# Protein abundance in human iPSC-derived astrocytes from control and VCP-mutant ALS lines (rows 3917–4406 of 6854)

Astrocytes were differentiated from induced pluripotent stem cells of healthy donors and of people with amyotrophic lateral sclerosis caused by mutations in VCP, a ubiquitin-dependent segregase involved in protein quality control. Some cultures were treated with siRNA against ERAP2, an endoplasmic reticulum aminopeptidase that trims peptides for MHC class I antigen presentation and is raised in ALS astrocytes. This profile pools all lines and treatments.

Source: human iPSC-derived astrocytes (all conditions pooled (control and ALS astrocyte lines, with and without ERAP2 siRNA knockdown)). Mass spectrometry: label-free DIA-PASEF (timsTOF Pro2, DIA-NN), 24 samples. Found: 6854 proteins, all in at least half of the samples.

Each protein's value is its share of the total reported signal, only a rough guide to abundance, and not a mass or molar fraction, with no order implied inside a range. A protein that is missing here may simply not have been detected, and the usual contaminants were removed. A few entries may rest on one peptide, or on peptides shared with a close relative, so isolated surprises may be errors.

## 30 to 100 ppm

| Gene | Description |
| --- | --- |
| AAMP | Angio-associated migratory cell protein |
| ABCB10 | ATP-binding cassette sub-family B member 10, mitochondrial |
| ABRACL | Costars family protein ABRACL |
| ACSF2 | Medium-chain acyl-CoA ligase ACSF2, mitochondrial |
| ACSL1 | Long-chain-fatty-acid--CoA ligase 1 |
| ACSL4 | Long-chain-fatty-acid--CoA ligase 4 |
| ACSS3 | Acyl-CoA synthetase short-chain family member 3, mitochondrial |
| ADAM10 | Disintegrin and metalloproteinase domain-containing protein 10 |
| ADGRL2 | Adhesion G protein-coupled receptor L2 |
| ADGRL3 | Adhesion G protein-coupled receptor L3 |
| AGPAT4 | 1-acyl-sn-glycerol-3-phosphate acyltransferase delta |
| AKT3 | RAC-gamma serine/threonine-protein kinase |
| ALDH1L1 | Cytosolic 10-formyltetrahydrofolate dehydrogenase |
| ANKMY2 | Ankyrin repeat and MYND domain-containing protein 2 |
| AP3B2 | AP-3 complex subunit beta-2 |
| AP4S1 | AP-4 complex subunit sigma-1 |
| APBB1 | Amyloid beta precursor protein binding family B member 1 |
| ARAF | Serine/threonine-protein kinase A-Raf |
| ARFGEF1 | Brefeldin A-inhibited guanine nucleotide-exchange protein 1 |
| ARFIP2 | Arfaptin-2 |
| ARGLU1 | Arginine and glutamate-rich protein 1 |
| ARHGAP31 | Rho GTPase-activating protein 31 |
| ARHGEF7 | Rho guanine nucleotide exchange factor 7 |
| ARIH1 | E3 ubiquitin-protein ligase ARIH1 |
| ASAP1 | Arf-GAP with SH3 domain, ANK repeat and PH domain-containing protein 1 |
| ATE1 | Arginyl-tRNA--protein transferase 1 |
| ATG16L1 | Autophagy-related protein 16-1 |
| ATM | Serine-protein kinase ATM |
| ATP13A2 | Polyamine-transporting ATPase 13A2 |
| ATP5MJ | ATP synthase F(0) complex subunit j, mitochondrial |
| ATP9A | Probable phospholipid-transporting ATPase IIA |
| AUH | Methylglutaconyl-CoA hydratase, mitochondrial |
| B4GAT1 | Beta-1,4-glucuronyltransferase 1 |
| BBS2 | BBSome complex member BBS2 |
| BCAM | Basal cell adhesion molecule |
| BCAP29 | B-cell receptor-associated protein 29 |
| BLOC1S1 | Biogenesis of lysosome-related organelles complex 1 subunit 1 |
| BMS1 | Ribosome biogenesis protein BMS1 homolog |
| BNIP1 | Vesicle transport protein SEC20 |
| BORCS6 | BLOC-1-related complex subunit 6 |
| BORCS7 | BLOC-1-related complex subunit 7 |
| BRAT1 | Integrator complex assembly factor BRAT1 |
| BRIX1 | Ribosome biogenesis protein BRX1 homolog |
| BUD31 | Protein BUD31 homolog |
| C18orf25 |  |
| C7orf50 |  |
| CADM3 | Cell adhesion molecule 3 |
| CCDC7 | Coiled-coil domain-containing protein 7 |
| CCDC80 | Coiled-coil domain-containing protein 80 |
| CCNK | Cyclin-K |
| CD109 | CD109 antigen |
| CDC123 | Translation initiation factor eIF2 assembly protein |
| CDC40 | Pre-mRNA-processing factor 17 |
| CEP97 | Centrosomal protein of 97 kDa |
| CERT1 | Ceramide transfer protein |
| CES2 | Cocaine esterase |
| CFAP298 | Cilia- and flagella-associated protein 298 |
| CFAP36 | Cilia- and flagella-associated protein 36 |
| CHMP4A | Charged multivesicular body protein 4a |
| CHN1 | N-chimaerin |
| CHSY1 | Chondroitin sulfate synthase 1 |
| CIAO3 | Cytosolic iron-sulfur assembly component 3 |
| CLCN7 | H(+)/Cl(-) exchange transporter 7 |
| CMTM6 | CKLF-like MARVEL transmembrane domain-containing protein 6 |
| CNOT9 | CCR4-NOT transcription complex subunit 9 |
| CNTN1 | Contactin-1 |
| COMMD10 | COMM domain-containing protein 10 |
| COMMD7 | COMM domain-containing protein 7 |
| COMMD8 | COMM domain-containing protein 8 |
| COX20 | Cytochrome c oxidase assembly protein COX20, mitochondrial |
| CPSF2 | Cleavage and polyadenylation specificity factor subunit 2 |
| CSNK1E | Casein kinase I isoform epsilon |
| CUL4B | Cullin-4B |
| CUL7 | Cullin-7 |
| CUTC | Copper homeostasis protein cutC homolog |
| CWC15 | Spliceosome-associated protein CWC15 homolog |
| CWC27 | Spliceosome-associated protein CWC27 homolog |
| CWF19L1 | CWF19-like protein 1 |
| CXCL11 | C-X-C motif chemokine 11 |
| CYP1B1 | Cytochrome P450 1B1 |
| CYTH1 | Cytohesin-1 |
| DAAM1 | Disheveled-associated activator of morphogenesis 1 |
| DBR1 | Lariat debranching enzyme |
| DCAF5 | DDB1- and CUL4-associated factor 5 |
| DCTN6 | Dynactin subunit 6 |
| DDX10 | Probable ATP-dependent RNA helicase DDX10 |
| DDX19A | ATP-dependent RNA helicase DDX19A |
| DDX41 | Probable ATP-dependent RNA helicase DDX41 |
| DDX49 | Probable ATP-dependent RNA helicase DDX49 |
| DHRS1 | Dehydrogenase/reductase SDR family member 1 |
| DHX37 | Probable ATP-dependent RNA helicase DHX37 |
| DIPK1A | Divergent protein kinase domain 1A |
| DLG5 | Disks large homolog 5 |
| DMAC2L | ATP synthase subunit s, mitochondrial |
| DNAJC1 | DnaJ homolog subfamily C member 1 |
| DOP1B | Protein DOP1B |
| DPY19L1 | Protein C-mannosyl-transferase DPY19L1 |
| DPYD | Dihydropyrimidine dehydrogenase [NADP(+)] |
| DRD2 | D(2) dopamine receptor |
| DTNA | Dystrobrevin alpha |
| DTNBP1 | Dysbindin |
| DTX3L | E3 ubiquitin-protein ligase DTX3L |
| DUS2 | tRNA-dihydrouridine(20) synthase [NAD(P)+]-like |
| DVL2 | Segment polarity protein dishevelled homolog DVL-2 |
| DYNC2H1 | Cytoplasmic dynein 2 heavy chain 1 |
| EDEM3 | ER degradation-enhancing alpha-mannosidase-like protein 3 |
| EFCC1 | EF-hand and coiled-coil domain-containing protein 1 |
| EFNB2 | Ephrin-B2 |
| EFR3A | Protein EFR3 homolog A |
| EHHADH | Peroxisomal bifunctional enzyme |
| ERG28 | Ergosterol biosynthetic protein 28 homolog |
| ERGIC3 | Endoplasmic reticulum-Golgi intermediate compartment protein 3 |
| ERI3 | ERI1 exoribonuclease 3 |
| EXOSC4 | Exosome complex component RRP41 |
| EXOSC5 | Exosome complex component RRP46 |
| FADD | FAS-associated death domain protein |
| FAM117B | Protein FAM117B |
| FAM3C | Protein FAM3C |
| FAP | Prolyl endopeptidase FAP |
| FBLN1 | Fibulin-1 |
| FBXO7 | F-box only protein 7 |
| FBXW9 | F-box/WD repeat-containing protein 9 |
| FCF1 | rRNA-processing protein FCF1 homolog |
| FCHSD2 | F-BAR and double SH3 domains protein 2 |
| FCSK | L-fucose kinase |
| FDX1 | Adrenodoxin, mitochondrial |
| FGFBP3 | Fibroblast growth factor-binding protein 3 |
| FJX1 | Four-jointed box protein 1 |
| FMN2 | Formin-2 |
| FMNL3 | Formin-like protein 3 |
| FNBP1 | Formin-binding protein 1 |
| FOXK2 | Forkhead box protein K2 |
| FRMD5 | FERM domain-containing protein 5 |
| FRMD8 | FERM domain-containing protein 8 |
| FSD1 | Fibronectin type III and SPRY domain-containing protein 1 |
| FUNDC2 | FUN14 domain-containing protein 2 |
| FYCO1 | FYVE and coiled-coil domain-containing protein 1 |
| GAB1 | GRB2-associated-binding protein 1 |
| GABARAP | Gamma-aminobutyric acid receptor-associated protein |
| GALNT5 | Polypeptide N-acetylgalactosaminyltransferase 5 |
| GAN | Gigaxonin |
| GATAD2B | Transcriptional repressor p66-beta |
| GBP2 | Guanylate-binding protein 2 |
| GDAP2 | Ganglioside-induced differentiation-associated protein 2 |
| GDF15 | Growth/differentiation factor 15 |
| GDPD1 | Lysophospholipase D GDPD1 |
| GET4 | Golgi to ER traffic protein 4 homolog |
| GFOD2 | Glucose-fructose oxidoreductase domain-containing protein 2 |
| GGT7 | Glutathione hydrolase 7 |
| GHITM | Growth hormone-inducible transmembrane protein |
| GLRX5 | Glutaredoxin-related protein 5, mitochondrial |
| GNPNAT1 | Glucosamine 6-phosphate N-acetyltransferase |
| GOLGA3 | Golgin subfamily A member 3 |
| GOLGA4 | Golgin subfamily A member 4 |
| GOLGA7 | Golgin subfamily A member 7 |
| GPCPD1 | Glycerophosphocholine phosphodiesterase GPCPD1 |
| GRIN2D | Glutamate receptor ionotropic, NMDA 2D |
| GRWD1 | Glutamate-rich WD repeat-containing protein 1 |
| GSK3A | Glycogen synthase kinase-3 alpha |
| GSKIP | GSK3B-interacting protein |
| GTF2F1 | General transcription factor IIF subunit 1 |
| HOMER2 | Homer protein homolog 2 |
| HPS6 | BLOC-2 complex member HPS6 |
| HSF1 | Heat shock factor protein 1 |
| HTT | Huntingtin |
| ICAM1 | Intercellular adhesion molecule 1 |
| IFIH1 | Interferon-induced helicase C domain-containing protein 1 |
| IFIT3 | Interferon-induced protein with tetratricopeptide repeats 3 |
| IFT57 | Intraflagellar transport protein 57 homolog |
| IGDCC4 | Immunoglobulin superfamily DCC subclass member 4 |
| IKBKE | Inhibitor of nuclear factor kappa-B kinase subunit epsilon |
| IL6ST | Interleukin-6 receptor subunit beta |
| ILDR2 | Immunoglobulin-like domain-containing receptor 2 |
| INPP1 | Inositol polyphosphate 1-phosphatase |
| IQSEC1 | IQ motif and SEC7 domain-containing protein 1 |
| IRF2BP1 | Interferon regulatory factor 2-binding protein 1 |
| IRS2 | Insulin receptor substrate 2 |
| ISCA2 | Iron-sulfur cluster assembly 2 homolog, mitochondrial |
| ISY1 | Pre-mRNA-splicing factor ISY1 homolog |
| ITFG1 | T-cell immunomodulatory protein |
| ITGA4 | Integrin alpha-4 |
| ITGA6 | Integrin alpha-6 |
| ITPKB | Inositol-trisphosphate 3-kinase B |
| ITPR2 | Inositol 1,4,5-trisphosphate-gated calcium channel ITPR2 |
| IVNS1ABP | Influenza virus NS1A-binding protein |
| JMJD6 | Bifunctional arginine demethylase and lysyl-hydroxylase JMJD6 |
| KANK1 | KN motif and ankyrin repeat domain-containing protein 1 |
| KANK2 | KN motif and ankyrin repeat domain-containing protein 2 |
| KCTD21 | BTB/POZ domain-containing protein KCTD21 |
| KCTD5 | BTB/POZ domain-containing protein KCTD5 |
| KDSR | 3-ketodihydrosphingosine reductase |
| KIAA0319L | Dyslexia-associated protein KIAA0319-like protein |
| KIAA1671 | Uncharacterized protein KIAA1671 |
| KIF13A | Kinesin-like protein KIF13A |
| KIFAP3 | Kinesin-associated protein 3 |
| KLHL42 | Kelch-like protein 42 |
| KNTC1 | Kinetochore-associated protein 1 |
| LACTB | Serine beta-lactamase-like protein LACTB, mitochondrial |
| LCP1 | Plastin-2 |
| LIMD1 | LIM domain-containing protein 1 |
| LIMK2 | LIM domain kinase 2 |
| LPL | Lipoprotein lipase |
| LRCH4 | Leucine-rich repeat and calponin homology domain-containing protein 4 |
| MACROD1 | ADP-ribose glycohydrolase MACROD1 |
| MAML1 | Mastermind-like protein 1 |
| MAN2C1 | Alpha-mannosidase 2C1 |
| MAP3K7 | Mitogen-activated protein kinase kinase kinase 7 |
| MAPK7 | Mitogen-activated protein kinase 7 |
| MAPK9 | Mitogen-activated protein kinase 9 |
| MCAT | Malonyl-CoA-acyl carrier protein transacylase, mitochondrial |
| MECR | Enoyl-[acyl-carrier-protein] reductase, mitochondrial |
| MED17 | Mediator of RNA polymerase II transcription subunit 17 |
| MED18 | Mediator of RNA polymerase II transcription subunit 18 |
| MEPCE | 7SK snRNA methylphosphate capping enzyme |
| METTL13 | eEF1A lysine and N-terminal methyltransferase |
| MICAL3 | [F-actin]-monooxygenase MICAL3 |
| MICOS13 | MICOS complex subunit MIC13 |
| MINDY3 | Ubiquitin carboxyl-terminal hydrolase MINDY-3 |
| MKI67 | Proliferation marker protein Ki-67 |
| MLF2 | Myeloid leukemia factor 2 |
| MLH1 | DNA mismatch repair protein Mlh1 |
| MOB2 | MOB kinase activator 2 |
| MOCS2 |  |
| MOV10 | Helicase MOV-10 |
| MPHOSPH10 | U3 small nucleolar ribonucleoprotein protein MPP10 |
| MPP1 | 55 kDa erythrocyte membrane protein |
| MPZL1 | Myelin protein zero-like protein 1 |
| MRFAP1 | MORF4 family-associated protein 1 |
| MRI1 | Methylthioribose-1-phosphate isomerase |
| MRPL1 | Large ribosomal subunit protein uL1m |
| MRPL18 | Large ribosomal subunit protein uL18m |
| MRPL28 | Large ribosomal subunit protein bL28m |
| MRPL48 | Large ribosomal subunit protein mL48 |
| MRPL49 | Large ribosomal subunit protein mL49 |
| MRPL55 | Large ribosomal subunit protein mL55 |
| MRPS14 | Small ribosomal subunit protein uS14m |
| MRPS35 | Small ribosomal subunit protein mS35 |
| MSRA | Mitochondrial peptide methionine sulfoxide reductase |
| MTA3 | Metastasis-associated protein MTA3 |
| MTCL1 | Microtubule cross-linking factor 1 |
| MTFR1L | Mitochondrial fission regulator 1-like |
| MTMR2 | Phosphatidylinositol-3,5-bisphosphate 3-phosphatase MTMR2 |
| MX1 | Interferon-induced GTP-binding protein Mx1 |
| MYL6B | Myosin light chain 6B |
| NADSYN1 | Glutamine-dependent NAD(+) synthetase |
| NCAPG | Condensin complex subunit 3 |
| NCAPH | Condensin complex subunit 2 |
| NCK2 | Cytoplasmic protein NCK2 |
| NDUFA1 | NADH dehydrogenase [ubiquinone] 1 alpha subcomplex subunit 1 |
| NDUFA6 | NADH dehydrogenase [ubiquinone] 1 alpha subcomplex subunit 6 |
| NDUFAF7 | Protein arginine methyltransferase NDUFAF7, mitochondrial |
| NEK1 | Serine/threonine-protein kinase Nek1 |
| NEK7 | Serine/threonine-protein kinase Nek7 |
| NELFB | Negative elongation factor B |
| NGFR | Tumor necrosis factor receptor superfamily member 16 |
| NGLY1 | Peptide-N(4)-(N-acetyl-beta-glucosaminyl)asparagine amidase |
| NKIRAS2 | NF-kappa-B inhibitor-interacting Ras-like protein 2 |
| NLRX1 | NLR family member X1 |
| NME4 | Nucleoside diphosphate kinase, mitochondrial |
| NMT2 | Glycylpeptide N-tetradecanoyltransferase 2 |
| NOC3L | Nucleolar complex protein 3 homolog |
| NOC4L | Nucleolar complex protein 4 homolog |
| NOL6 | Nucleolar protein 6 |
| NOTCH2 | Neurogenic locus notch homolog protein 2 |
| NOTCH3 | Neurogenic locus notch homolog protein 3 |
| NR1I3 | Nuclear receptor subfamily 1 group I member 3 |
| NRBF2 | Nuclear receptor-binding factor 2 |
| NTM | Neurotrimin |
| NUBPL | Iron-sulfur cluster transfer protein NUBPL |
| NXF1 | Nuclear RNA export factor 1 |
| ODAD4 | Outer dynein arm-docking complex subunit 4 |
| OLFML2A | Olfactomedin-like protein 2A |
| ORC4 | Origin recognition complex subunit 4 |
| OTUD4 | OTU domain-containing protein 4 |
| OTULIN | Ubiquitin thioesterase otulin |
| OXR1 | Oxidation resistance protein 1 |
| P3H2 | Prolyl 3-hydroxylase 2 |
| PAG1 | Phosphoprotein associated with glycosphingolipid-enriched microdomains 1 |
| PALMD | Palmdelphin |
| PARP4 | Protein mono-ADP-ribosyltransferase PARP4 |
| PARVB | Beta-parvin |
| PATL1 | Protein PAT1 homolog 1 |
| PCF11 | Pre-mRNA cleavage complex 2 protein Pcf11 |
| PDCL3 | Phosducin-like protein 3 |
| PFDN4 | Prefoldin subunit 4 |
| PGGT1B | Geranylgeranyl transferase type-1 subunit beta |
| PHACTR4 | Phosphatase and actin regulator 4 |
| PHAX | Phosphorylated adapter RNA export protein |
| PI4K2A | Phosphatidylinositol 4-kinase type 2-alpha |
| PIGG | GPI ethanolamine phosphate transferase 2, catalytic subunit |
| PIP4K2A | Phosphatidylinositol 5-phosphate 4-kinase type-2 alpha |
| PLCB1 | 1-phosphatidylinositol 4,5-bisphosphate phosphodiesterase beta-1 |
| PLEKHA2 | Pleckstrin homology domain-containing family A member 2 |
| PLEKHA7 | Pleckstrin homology domain-containing family A member 7 |
| PLEKHD1 | Pleckstrin homology domain-containing family D member 1 |
| PLEKHF2 | Pleckstrin homology domain-containing family F member 2 |
| PLEKHM2 | Pleckstrin homology domain-containing family M member 2 |
| PLP1 | Myelin proteolipid protein |
| PLRG1 | Pleiotropic regulator 1 |
| PMM1 | Phosphomannomutase 1 |
| PNMA2 | Paraneoplastic antigen Ma2 |
| POGLUT2 | Protein O-glucosyltransferase 2 |
| POLR3B | DNA-directed RNA polymerase III subunit RPC2 |
| POP7 | Ribonuclease P protein subunit p20 |
| PPFIA2 | Liprin-alpha-2 |
| PPIF | Peptidyl-prolyl cis-trans isomerase F, mitochondrial |
| PPIP5K2 | Inositol hexakisphosphate and diphosphoinositol-pentakisphosphate kinase 2 |
| PPP1CC | Serine/threonine-protein phosphatase PP1-gamma catalytic subunit |
| PPT2 | Lysosomal thioesterase PPT2 |
| PRAG1 | Inactive tyrosine-protein kinase PRAG1 |
| PRKAB1 | 5'-AMP-activated protein kinase subunit beta-1 |
| PRMT3 | Protein arginine N-methyltransferase 3 |
| PRPH | Peripherin |
| PRSS23 | Serine protease 23 |
| PSD3 | PH and SEC7 domain-containing protein 3 |
| PSMB8 | Proteasome subunit beta type-8 |
| PTBP3 | Polypyrimidine tract-binding protein 3 |
| PTX3 | Pentraxin-related protein PTX3 |
| PUDP | Pseudouridine-5'-phosphatase |
| PUM3 | Pumilio homolog 3 |
| PYGM | Glycogen phosphorylase, muscle form |
| RAB11FIP1 | Rab11 family-interacting protein 1 |
| RAMAC | RNA guanine-N7 methyltransferase activating subunit |
| RAP2B | Ras-related protein Rap-2b |
| RASA3 | Ras GTPase-activating protein 3 |
| RBM15B | Putative RNA-binding protein 15B |
| RBM28 | RNA-binding protein 28 |
| RBM5 | RNA-binding protein 5 |
| RCAN1 | Calcipressin-1 |
| RFC3 | Replication factor C subunit 3 |
| RFC4 | Replication factor C subunit 4 |
| RFTN2 | Raftlin-2 |
| RHBDF1 | Inactive rhomboid protein 1 |
| RIDA | 2-iminobutanoate/2-iminopropanoate deaminase |
| RIPOR1 | Rho family-interacting cell polarization regulator 1 |
| RNASEH2A | Ribonuclease H2 subunit A |
| RNF214 | RING finger protein 214 |
| RNF31 | E3 ubiquitin-protein ligase RNF31 |
| ROBO1 | Roundabout homolog 1 |
| RPAP1 | RNA polymerase II-associated protein 1 |
| RPL36AL | Ribosomal protein eL42-like |
| RPP25L | Ribonuclease P protein subunit p25-like protein |
| RPTOR | Regulatory-associated protein of mTOR |
| RRAD | GTP-binding protein RAD |
| RSF1 | Remodeling and spacing factor 1 |
| SARAF | Store-operated calcium entry-associated regulatory factor |
| SCAF4 | SR-related and CTD-associated factor 4 |
| SCFD2 | Sec1 family domain-containing protein 2 |
| SCPEP1 | Retinoid-inducible serine carboxypeptidase |
| SDC1 | Syndecan-1 |
| SDK1 | Protein sidekick-1 |
| SEH1L | Nucleoporin SEH1 |
| SEPTIN10 | Septin-10 |
| SEPTIN6 | Septin-6 |
| SETX | Probable helicase senataxin |
| SFRP1 | Secreted frizzled-related protein 1 |
| SH3BGRL2 | SH3 domain-binding glutamic acid-rich-like protein 2 |
| SH3D19 | SH3 domain-containing protein 19 |
| SHOC2 | Leucine-rich repeat protein SHOC-2 |
| SIKE1 | Suppressor of IKBKE 1 |
| SIPA1L1 | Signal-induced proliferation-associated 1-like protein 1 |
| SIRT3 | NAD-dependent protein deacetylase sirtuin-3, mitochondrial |
| SIRT5 | NAD-dependent protein deacylase sirtuin-5, mitochondrial |
| SLC1A3 | Excitatory amino acid transporter 1 |
| SLC20A2 | Sodium-dependent phosphate transporter 2 |
| SLC25A25 | Mitochondrial adenyl nucleotide antiporter SLC25A25 |
| SLC25A30 | Kidney mitochondrial carrier protein 1 |
| SLC27A5 | Long-chain fatty acid transport protein 5 |
| SLC35F6 | Solute carrier family 35 member F6 |
| SLC6A9 | Sodium- and chloride-dependent glycine transporter 1 |
| SLIT2 | Slit homolog 2 protein |
| SMAD4 | Mothers against decapentaplegic homolog 4 |
| SMARCD2 | SWI/SNF-related matrix-associated actin-dependent regulator of chromatin subfamily D member 2 |
| SMG8 | Nonsense-mediated mRNA decay factor SMG8 |
| SMPD4 | Sphingomyelin phosphodiesterase 4 |
| SNCAIP | Synphilin-1 |
| SNTB1 | Beta-1-syntrophin |
| SNX17 | Sorting nexin-17 |
| SPATA20 | Spermatogenesis-associated protein 20 |
| SPG11 | Spatacsin |
| SPIN1 | Spindlin-1 |
| SPOUT1 | 28S rRNA (uridine-N(3))-methyltransferase |
| SPPL2B | Signal peptide peptidase-like 2B |
| SQOR | Sulfide:quinone oxidoreductase, mitochondrial |
| SRC | Proto-oncogene tyrosine-protein kinase Src |
| SRPX | Sushi repeat-containing protein SRPX |
| SSU72 | RNA polymerase II subunit A C-terminal domain phosphatase SSU72 |
| STAMBP | STAM-binding protein |
| STAMBPL1 | AMSH-like protease |
| STK11IP | Serine/threonine-protein kinase 11-interacting protein |
| STK24 | Serine/threonine-protein kinase 24 |
| STK25 | Serine/threonine-protein kinase 25 |
| STK38L | Serine/threonine-protein kinase 38-like |
| STK39 | STE20/SPS1-related proline-alanine-rich protein kinase |
| STRBP | Spermatid perinuclear RNA-binding protein |
| SULF1 | Extracellular sulfatase Sulf-1 |
| SYMPK | Symplekin |
| SYNGR1 | Synaptogyrin-1 |
| SYNJ2 | Synaptojanin-2 |
| SYNJ2BP | Synaptojanin-2-binding protein |
| SYNRG | Synergin gamma |
| SYT5 | Synaptotagmin-5 |
| TAOK1 | Serine/threonine-protein kinase TAO1 |
| TARS2 | Threonine--tRNA ligase, mitochondrial |
| TBC1D2B | TBC1 domain family member 2B |
| TBC1D9 | TBC1 domain family member 9 |
| TELO2 | Telomere length regulation protein TEL2 homolog |
| TENM2 | Teneurin-2 |
| TFCP2 | Alpha-globin transcription factor CP2 |
| TFIP11 | Tuftelin-interacting protein 11 |
| TGFBRAP1 | Transforming growth factor-beta receptor-associated protein 1 |
| TGS1 | Trimethylguanosine synthase |
| THADA | tRNA (32-2'-O)-methyltransferase regulator THADA |
| THNSL1 | Threonine synthase-like 1 |
| THOC2 | THO complex subunit 2 |
| TIMM13 | Mitochondrial import inner membrane translocase subunit Tim13 |
| TM9SF2 | Transmembrane 9 superfamily member 2 |
| TMED8 | Protein TMED8 |
| TMEM11 | Transmembrane protein 11, mitochondrial |
| TMEM184C | Transmembrane protein 184C |
| TMEM245 | Transmembrane protein 245 |
| TMEM63A | Mechanosensitive cation channel TMEM63A |
| TMEM65 | Transmembrane protein 65 |
| TMLHE | Trimethyllysine dioxygenase, mitochondrial |
| TMOD1 | Tropomodulin-1 |
| TP53BP2 | Apoptosis-stimulating of p53 protein 2 |
| TP53I13 | Tumor protein p53-inducible protein 13 |
| TPMT | Thiopurine S-methyltransferase |
| TRAPPC11 | Trafficking protein particle complex subunit 11 |
| TRIM14 | Tripartite motif-containing protein 14 |
| TRIM27 | Zinc finger protein RFP |
| TRIOBP | TRIO and F-actin-binding protein |
| TRIP10 | Cdc42-interacting protein 4 |
| TRIP13 | Pachytene checkpoint protein 2 homolog |
| TRIP4 | Activating signal cointegrator 1 |
| TRPT1 | tRNA 2'-phosphotransferase 1 |
| TRUB1 | Pseudouridylate synthase TRUB1 |
| TSPO |  |
| TSR2 | Pre-rRNA-processing protein TSR2 homolog |
| TTC28 | Tetratricopeptide repeat protein 28 |
| TTC38 | Tetratricopeptide repeat protein 38 |
| TTC4 | Tetratricopeptide repeat protein 4 |
| TTL | Tubulin--tyrosine ligase |
| TUSC2 | Tumor suppressor candidate 2 |
| TXNDC9 | Thioredoxin domain-containing protein 9 |
| TYMS | Thymidylate synthase |
| UBAP2 | Ubiquitin-associated protein 2 |
| UBE3B | Ubiquitin-protein ligase E3B |
| UBE3C | Ubiquitin-protein ligase E3C |
| UBR1 | E3 ubiquitin-protein ligase UBR1 |
| UBR7 | Putative E3 ubiquitin-protein ligase UBR7 |
| UBXN7 | UBX domain-containing protein 7 |
| URI1 | Unconventional prefoldin RPB5 interactor 1 |
| USP15 | Ubiquitin carboxyl-terminal hydrolase 15 |
| USP40 | Ubiquitin carboxyl-terminal hydrolase 40 |
| UTP4 | U3 small nucleolar RNA-associated protein 4 homolog |
| UXS1 | UDP-glucuronic acid decarboxylase 1 |
| UXT | Protein UXT |
| VAMP5 | Vesicle-associated membrane protein 5 |
| VIPAS39 | Spermatogenesis-defective protein 39 homolog |
| VMP1 | Vacuole membrane protein 1 |
| VWA8 | von Willebrand factor A domain-containing protein 8 |
| WASF1 | Actin-binding protein WASF1 |
| WDR12 | Ribosome biogenesis protein WDR12 |
| WDR19 | WD repeat-containing protein 19 |
| WDR26 | WD repeat-containing protein 26 |
| WDR35 | WD repeat-containing protein 35 |
| WDR45 | WD repeat domain phosphoinositide-interacting protein 4 |
| WDR47 | WD repeat-containing protein 47 |
| WWC1 | Protein KIBRA |
| XAB2 | Pre-mRNA-splicing factor SYF1 |
| XIAP | E3 ubiquitin-protein ligase XIAP |
| XRN1 | 5'-3' exoribonuclease 1 |
| YEATS4 | YEATS domain-containing protein 4 |
| YIPF4 | Protein YIPF4 |
| YIPF6 | Protein YIPF6 |
| YTHDC1 | YTH domain-containing protein 1 |
| YTHDF2 | YTH domain-containing family protein 2 |
| ZBED1 | E3 SUMO-protein ligase ZBED1 |
| ZC3H11A | Zinc finger CCCH domain-containing protein 11A |
| ZC3H4 | Zinc finger CCCH domain-containing protein 4 |
| ZCCHC8 | Zinc finger CCHC domain-containing protein 8 |
| ZDHHC17 | Palmitoyltransferase ZDHHC17 |
| ZFYVE1 | Zinc finger FYVE domain-containing protein 1 |
| ZFYVE16 | Zinc finger FYVE domain-containing protein 16 |
| ZMYND8 | MYND-type zinc finger-containing chromatin reader ZMYND8 |
| ZNF579 | Zinc finger protein 579 |
| ZNF622 | Cytoplasmic 60S subunit biogenesis factor ZNF622 |
| ZSCAN18 | Zinc finger and SCAN domain-containing protein 18 |
| ZW10 | Centromere/kinetochore protein zw10 homolog |